Rattus norvegicus BLOC-2 complex member HPS6 (Hps6) [Q7M733]

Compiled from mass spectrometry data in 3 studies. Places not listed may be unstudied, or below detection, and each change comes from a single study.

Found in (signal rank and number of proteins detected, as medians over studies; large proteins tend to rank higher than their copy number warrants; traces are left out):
cultured neuronal cells: no. 1200 of 6300 (1 study)
PC12 cells: no. 1100 of 1900 (1 study)
right atrium: no. 2900 of 5700 (1 study)